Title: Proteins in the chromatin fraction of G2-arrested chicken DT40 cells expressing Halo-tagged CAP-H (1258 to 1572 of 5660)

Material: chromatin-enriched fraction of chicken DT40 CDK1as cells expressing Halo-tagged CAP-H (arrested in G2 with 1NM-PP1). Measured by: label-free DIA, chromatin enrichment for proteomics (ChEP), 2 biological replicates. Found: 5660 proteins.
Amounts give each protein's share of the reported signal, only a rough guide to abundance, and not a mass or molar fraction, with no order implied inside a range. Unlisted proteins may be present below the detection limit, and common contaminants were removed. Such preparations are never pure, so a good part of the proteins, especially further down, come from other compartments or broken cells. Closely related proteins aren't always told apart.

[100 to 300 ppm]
Small acidic protein-like domain-containing protein (A0A8V0Z2L1); Aladin WD repeat nucleoporin (AAAS); Acyl-CoA thioesterase 7 (ACOT7); Actin, alpha cardiac muscle 1 (ACTC1); Alpha-actinin-4 (ACTN4); Actin-related protein 5 (ACTR5); Adducin 1 (ADD1); Activity dependent neuroprotector homeobox (ADNP); AP-2 complex subunit alpha (AP2A2); Rho GTPase activating protein 11B (ARHGAP11B); B-cell CLL/lymphoma 10 (BCL10); B-cell CLL/lymphoma 11A (BCL11A); BUB1 mitotic checkpoint serine/threonine kinase B (BUB1B); Chromosome 1 open reading frame 131 (C1orf131); Calnexin (CANX); M-phase inducer phosphatase (CDC25A); DNA helicase (CHD1).
Charged multivesicular body protein 4b (CHMP4B); Cysteine and histidine-rich domain-containing protein 1 (CHORDC1); CCR4-NOT transcription complex subunit 1 (CNOT1); Copine 1 (CPNE1); Citrate synthase (CS); Cold shock domain containing E1 (CSDE1); CUE domain containing 2 (CUEDC2); Ubiquitin carboxyl-terminal hydrolase CYLD (CYLD); DNA methyltransferase 1 associated protein 1 (DMAP1); Deoxynucleotidyltransferase terminal-interacting protein 1 (DNTTIP1); Dedicator of cytokinesis 2 (DOCK2); Docking protein 3 (DOK3); Dihydrouridine synthase 2 (DUS2); Eukaryotic translation initiation factor 3 subunit M (EIF3M); Eukaryotic translation initiation factor 5A-2 (EIF5A2); Exonuclease 1 (EXO1); Fumarate hydratase, mitochondrial (FH).
peptidylprolyl isomerase (FKBP1A); Formin binding protein 4 (FNBP4); G3BP stress granule assembly factor 1 (G3BP1); GCS light chain (GCLM); Nucleolar GTP-binding protein 2 (GNL2); G protein pathway suppressor 1 (GPS1); Growth factor receptor bound protein 2 (GRB2); Eukaryotic peptide chain release factor GTP-binding subunit (GSPT2); General transcription factor IIF subunit 2 (GTF2F2); Integrator complex subunit 11 (INTS11); Integrator complex subunit 7 (INTS7); Importin 7 (IPO7); KAT8 regulatory NSL complex subunit 2 (KANSL2); Histone acetyltransferase (KAT6A); KH homology domain-containing protein 4 (KHDC4); Kinesin-like protein (KIF2A); Importin subunit alpha (KPNA3).
Lin-54 DREAM MuvB core complex component (LIN54); Purine rich element binding protein B (LOC107049543); Uncharacterized protein (LOC420374); Methyltransferase type 11 domain-containing protein (LOC424014); Leucine-rich repeat-containing protein 59 (LRRC59); LUC7 like (LUC7L); Leucine zipper protein 1 (LUZP1); Acyl-protein thioesterase 1 (LYPLA1); MAD2 mitotic arrest deficient-like 1 (yeast) (MAD2L1); Mannose-6-phosphate isomerase (MPI); MDM2 binding protein (MTBP); Myosin, heavy chain 10, non-muscle (MYH10); Nascent polypeptide-associated complex alpha subunit (NACA); Nucleosome assembly protein 1 like 1 (NAP1L1); NSF attachment protein alpha (NAPA); Condensin complex subunit 2 (NCAPH); Negative elongation factor complex member A (NELFA).
peptidylprolyl isomerase (NKTR); 60S ribosomal export protein NMD3 (NMD3); Nucleolar protein with MIF4G domain 1 (NOM1); Nuclear protein, coactivator of histone transcription (NPAT); NRDE-2, necessary for RNA interference, domain containing (NRDE2); 7-methylguanosine phosphate-specific 5'-nucleotidase (NT5C3B); Negative regulator of ubiquitin like proteins 1 (NUB1); NudC domain-containing protein 1 (NUDCD1); NUFIP1, FMR1 interacting protein 1 (NUFIP1); Poly(A) polymerase (PAPOLB); protein deglycase (PARK7); PAX3 and PAX7 binding protein 1 (PAXBP1); Programmed cell death 2 (PDCD2); PDZ and LIM domain protein 7 (PDLIM7); 1-phosphatidylinositol 4,5-bisphosphate phosphodiesterase gamma (PLCG2); Phosphomannomutase (PMM2); Phosphomevalonate kinase (PMVK).
RNA polymerase II subunit C (POLR2C); DNA-directed RNA polymerase subunit (POLR3A); RNA polymerase III subunit E (POLR3E); Peptidyl-prolyl cis-trans isomerase (PPIH); Protein kinase C (PRKCB); Proteasome subunit alpha type (PSMA6); PWP1 homolog, endonuclein (PWP1); RAS protein activator like 3 (RASAL3); RING-type E3 ubiquitin transferase (RNF126); Ribosome production factor 1 (RPF1); 60S ribosomal protein L21 (RPL21); Large ribosomal subunit protein uL10 (RPLP0); Ribosomal protein S6 kinase alpha-5 (RPS6KA5); Ras suppressor protein 1 (RSU1); Runt-related transcription factor (RUNX1); Serum amyloid A like 1 (SAAL1); serine--tRNA ligase (SARS1).
Ribosome maturation protein SBDS (SBDS); Selenocysteine lyase (SCLY); Septin (SEPTIN2); Solute carrier family 4 member 1 adaptor protein (SLC4A1AP); Telomerase-binding protein EST1A (SMG6); Smad nuclear interacting protein 1 (SNIP1); Transcription factor Sp3 (SP3); Sorcin (SRI); Spermidine synthase (SRM); TBCC domain-containing protein 1 (TBCCD1); FAST kinase domain-containing protein 4 (TBRG4); Transcription factor 20 (TCF20); Telomeric repeat binding factor 2 (TERF2); Thimet oligopeptidase (THOP1); THUMP domain containing 1 (THUMPD1); Transmembrane protein 209 (TMEM209); Tripartite motif containing 7.2 (TRIM7.2).
Pachytene checkpoint protein 2 homolog (TRIP13); tRNA (guanine(37)-N1)-methyltransferase (TRMT5); tRNA nucleotidyl transferase 1 (TRNT1); Tubulin alpha chain (TUBA4AL); SUMO-activating enzyme subunit 2 (UBA2); E1 ubiquitin-activating enzyme (UBA7); Ubiquitin-conjugating enzyme E2 D2 (UBE2D2); Ubiquitin conjugating enzyme E2 O (UBE2O); Ubiquitin-protein ligase E3A (UBE3A); Ubiquitin protein ligase E3 component n-recognin 4 (UBR4); Ubiquitin fusion degradation 1 like (yeast) (UFD1L); Uridine 5'-monophosphate synthase (UMPS); Ubiquitin carboxyl-terminal hydrolase 15 (USP15); Ubiquitin carboxyl-terminal hydrolase 28 (USP28); Vacuolar protein sorting-associated protein 72 homolog (VPS72); Methylosome protein WDR77 (WDR77); Exportin 6 (XPO6).
YLP motif containing 1 (YLPM1); 14-3-3 protein gamma (YWHAG).

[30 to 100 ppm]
Protein EMSY (A0A8V0XET2); acetyl-CoA carboxylase (ACACA); Arf-GAP with coiled-coil, ANK repeat and PH domain-containing protein 2 (ACAP2); Alpha-centractin (ACTR1A); Actin-related protein 3 (ACTR3); Adenylosuccinate lyase (ADSL); Adenylosuccinate synthetase isozyme 2 (ADSS2); AHA1, activator of heat shock 90kDa 2 (yeast) (AHSA2); Adenylate kinase isoenzyme 6 (AK6); Putative Polycomb group protein ASXL2 (ASXL2); Ataxin-3 (ATXN3); Biorientation of chromosomes in cell division 1 like 1 (BOD1L1); Bromodomain PHD finger transcription factor (BPTF); C1orf52 homolog (C1orf52); Dynamin N-terminal domain-containing protein (C3H8ORF80).
Interferon regulatory factor 2 binding protein like (C5H14orf4); Centrosomal AT-AC splicing factor (CCDC84); Cyclin-A2 (CCNA2); Cyclin-L1 (CCNL1); Cyclin dependent kinase 2 associated protein 1 (CDK2AP1); CDKN2A interacting protein (CDKN2AIP); Centromere protein C (CENPC); Centromere protein I (CENPI); Centromere protein T (CENPT); Cytoskeleton associated protein 2 (CKAP2); Cytoskeleton-associated protein 2 C-terminal domain-containing protein (CKAP2L); Coatomer subunit gamma (COPG1); Serine/threonine-protein phosphatase CPPED1 (CPPED1); Cleavage and polyadenylation specificity factor subunit 4 (CPSF4); Casein kinase II subunit beta (CSNK2B).
Catenin delta 1 (CTNND1); CWC25 spliceosome associated protein homolog (CWC25); CWF19 like cell cycle control factor 2 (CWF19L2); 5' exonuclease Apollo (DCLRE1B); 7-dehydrocholesterol reductase (DHCR7); DnaJ homolog subfamily A member 1 (DNAJA1); Elongation factor 1-delta (EEF1D); Elongation factor like GTPase 1 (EFL1); Eukaryotic translation initiation factor 4B (EIF4B); Eukaryotic translation initiation factor 4E (EIF4E); Eukaryotic translation initiation factor 5 (EIF5); E74 like ETS transcription factor 2 (ELF2); Elongation factor for RNA polymerase II (ELL); Epidermal growth factor receptor pathway substrate 15 (EPS15); Eukaryotic peptide chain release factor subunit 1 (ETF1).
Electron transfer flavoprotein subunit alpha (ETFA); Ribosomal RNA-processing protein 40 (EXOSC3); Exosome component 5 (EXOSC5); Prothrombin (F2); CYFIP related Rac1 interactor B (FAM49B); Family with sequence similarity 98 member A (FAM98A); Phenylalanine--tRNA ligase alpha subunit (FARSA); FCF1 rRNA-processing protein (FCF1); Forkhead box K2 (FOXK2); FMR1 autosomal homolog 1 (FXR1); Ribosome biogenesis protein NOP53 (GLTSCR2); Golgi SNAP receptor complex member 1 (GOSR1); Aspartate aminotransferase, mitochondrial (GOT2); GRB2 related adaptor protein like (GRAPL); General transcription factor IIH subunit (GTF2H2).
General transcription factor IIi (GTF2I); G2 and S-phase expressed 1 (GTSE1); Trifunctional enzyme subunit beta, mitochondrial (HADHB); High mobility group protein HMG-I/HMG-Y (HMGA1); 10 kDa heat shock protein, mitochondrial (HSPE1); Isocitrate dehydrogenase (IDH3A); Integrator complex subunit 10 (INTS10); Integrator complex subunit 4 (INTS4); Integrator complex subunit 8 (INTS8); Importin 5 (IPO5); Integrin alpha-V (ITGAV); [histone H3]-trimethyl-L-lysine(9) demethylase (KDM4A); [histone H3]-trimethyl-L-lysine(9) demethylase (KDM4B); [histone H3]-trimethyl-L-lysine(4) demethylase (KDM5A); KIF-binding protein (Kifbp).
Kinesin light chain (KLC2); [histone H3]-lysine(4) N-methyltransferase (KMT2C); H(+)-transporting two-sector ATPase (LOC776719); U6 snRNA-associated Sm-like protein LSm4 (LSM4); LSM6 homolog, U6 small nuclear RNA and mRNA degradation associated (LSM6); Muscleblind like splicing regulator 3 (MBNL3); Malignant T-cell-amplified sequence 1 (MCTS1); Mediator of RNA polymerase II transcription subunit 1 (MED1); Myocyte enhancer factor 2A (MEF2A); Protein MEMO1 (MEMO1); Methionine aminopeptidase 2 (METAP2); MLLT10 histone lysine methyltransferase DOT1L cofactor (MLLT10); Metal response element binding transcription factor 2 (MTF2); NEDD8-activating enzyme E1 regulatory subunit (NAE1); Condensin-2 complex subunit D3 (NCAPD3).
Nuclear receptor coactivator 6 (NCOA6); Nucleoporin NDC1 (NDC1); Kinetochore protein NDC80 homolog (NDC80); Nuclear distribution protein nudE homolog 1 (NDE1); NEDD1 gamma-tubulin ring complex targeting factor (NEDD1); Negative elongation factor complex member C/D (NELFCD); Ribonucloprotein (NHP2); NFKB activating protein like (NKAPL); NME/NM23 family member 7 (NME7); Nucleolar protein 11 (NOL11); Nuclear receptor subfamily 2, group C, member 1 (NR2C1); Nucleoporin 43 (NUP43); Nuclear VCP-like (NVL); 2-oxoglutarate dehydrogenase complex component E1 (OGDH); Origin recognition complex subunit 2 (ORC2).
Origin recognition complex subunit 3 (ORC3); Polycomb group RING finger protein 1 (PCGF1); Pericentriolar material 1 (PCM1); Protein disulfide-isomerase A4 (PDIA4); Peflin (PEF1); Prohibitin-2 (PHB2); PHD finger protein 12 (PHF12); RNA-binding protein PNO1 (PNO1); RING-type E3 ubiquitin transferase (PPIL2); Peptidyl-prolyl cis-trans isomerase (PPIL4); Serine/threonine-protein phosphatase 2A 55 kDa regulatory subunit B (PPP2R2A); Proline rich mitotic checkpoint control factor (PRCC); Peroxiredoxin-6 (PRDX6); Proteasome subunit alpha type (PSMA3); Proteasome 26S subunit, non-ATPase 12 (PSMD12).
Proteasome 26S subunit, non-ATPase 14 (PSMD14); Phosphoserine phosphatase (PSPH); Tyrosine-protein phosphatase non-receptor type 11 (PTPN11); Pyrroline-5-carboxylate reductase (PYCR1); Glutamine rich 1 (QRICH1); Ras-related protein Rab-8B (RAB8B); RB binding protein 5, histone lysine methyltransferase complex subunit (RBBP5); RNA binding motif protein 15B (RBM15B); Uncharacterized protein KIAA1143 homolog (RCJMB04_19n18); Radixin (RDX); Rho-related GTP-binding protein RhoC (RHOC); Large ribosomal subunit protein uL29 (RPL35); Large ribosomal subunit protein eL36 (RPL36); Ribosomal protein S10 (RPS10); Pseudouridine synthase (RPUSD2).
Round spermatid basic protein 1 like (RSBN1L); Arginine and serine rich coiled-coil 1 (RSRC1); Arginine/serine-rich coiled-coil protein 2 (RSRC2); Replication termination factor 2 (RTFDC1); Protein transport protein Sec23A (SEC23A); Septin-7 (SEPTIN7); SET domain containing 2, histone lysine methyltransferase (SETD2); Splicing factor 3b subunit 4 (SF3B4); Spastin (SPAST); Spc24; Protein Spindly (SPDL1); Signal recognition particle subunit SRP72 (SRP72); non-specific serine/threonine protein kinase (SRPK1); Serine and arginine rich splicing factor 5 (SRSF5); Translocon-associated protein subunit alpha (SSR1).
SURP and G-patch domain containing 1 (SUGP1); Transcription initiation factor TFIID subunit (TAF1); Transcription initiation factor TFIID subunit 2 (TAF2); TATA-box binding protein associated factor 5 like (TAF5L); Transducin beta like 1X-linked (TBL1X); Translation machinery-associated protein 16 (TMA16); Transmembrane p24 trafficking protein 2 (TMED2); Tropomodulin 2 (TMOD2); Tumor protein p53 binding protein 1 (TP53BP1); Tripartite motif containing 24 (TRIM24); DNA-directed RNA polymerase subunit (TWISTNB); NEDD8-activating enzyme E1 catalytic subunit (UBA3); Ubiquitin-conjugating enzyme E2 variant 2 (UBE2V2); Ubinuclein 2 (UBN2); UDP-glucose 6-dehydrogenase (UGDH).
Ubiquitin carboxyl-terminal hydrolase (USP3); Ubiquitin carboxyl-terminal hydrolase 48 (USP48); U3 small nucleolar RNA-associated protein 11 (UTP11); Vacuolar protein sorting 45 homolog (VPS45); E3 ubiquitin-protein ligase (WWP2); XPA, DNA damage recognition and repair factor (XPA); X-ray repair cross complementing 6 (XRCC6); Zinc finger C3H1-type containing (ZFC3H1); Zinc finger protein 384 (ZNF384); Zinc finger protein 407 (ZNF407); Zinc finger RANBP2-type containing 3 (ZRANB3); Zinc finger (CCCH type), RNA-binding motif and serine/arginine rich 2 (ZRSR2).